**Human P301L tau AAV versus empty vector in microglia of mice exposed to alcohol in young adulthood**

Male and female C57BL/6 mice underwent a 10-day chronic-plus-binge alcohol exposure at 8 to 10 weeks of age. One month later they were injected with an AAV expressing mutant human P301L tau or with an empty vector. Brain microglia were sorted about three months after injection and compared by label-free proteomics. Contrary to the view that alcohol primes microglia for an exaggerated immune response, the study found a blunted microglial response to tau after early alcohol exposure.

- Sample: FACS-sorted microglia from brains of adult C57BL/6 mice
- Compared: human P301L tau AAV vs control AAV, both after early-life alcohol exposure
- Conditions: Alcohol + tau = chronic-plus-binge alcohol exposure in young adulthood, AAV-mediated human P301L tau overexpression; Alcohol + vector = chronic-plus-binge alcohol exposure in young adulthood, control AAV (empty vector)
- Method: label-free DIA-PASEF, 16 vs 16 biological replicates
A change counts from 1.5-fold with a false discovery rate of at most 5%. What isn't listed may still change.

Of 5482 proteins tested, 4 were higher and none lower in “Alcohol + tau” than in “Alcohol + vector”.

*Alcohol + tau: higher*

| Gene name | Protein id | Protein | Fold | Replicates agreeing |
| --- | --- | --- | --- | --- |
| Ifi211 | P0DOV1 | Interferon-activable protein 211 | 3.2x | 16/16 |
| Ifi204 | P0DOV2 | Interferon-activable protein 204 | 2.5x | 16/16 |
| Lgals3 | P16110 | Galectin-3 | 2.2x | 14/16 |
| Ifit3 | Q64345 | Interferon-induced protein with tetratricopeptide repeats 3 | 1.7x | 15/16 |

Four proteins pass the test, all rising: the interferon-activable proteins 211 and 204, galectin-3 and IFIT3. They overlap the response that tau provokes in microglia, and here it is muted compared with tau-injected mice that had no alcohol exposure. Replicates are repeat measurements from 7 to 8 mice per group, so they are not all independent animals.